== Xenopus laevis chd8 – Chromodomain-helicase-DNA-binding protein 8 ==

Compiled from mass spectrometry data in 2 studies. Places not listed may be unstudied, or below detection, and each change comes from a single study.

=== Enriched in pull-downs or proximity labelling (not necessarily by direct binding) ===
antibody pull-downs from Xenopus laevis egg extract | SCAI-N antibody pull-down vs control IgG | 13x (n=4)
antibody pull-downs from Xenopus laevis egg extract | SCAI-C antibody pull-down vs control IgG | 2.9x (n=4)

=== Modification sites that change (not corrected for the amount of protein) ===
S1920 phosphorylation (A0A974DU67): progesterone-matured Xenopus laevis oocytes injected with HA-TRIM21 mRNA | Gwl depletion vs control antibody, 4 h after germinal vesicle breakdown | quantified only in control GVBD+4h (n=5)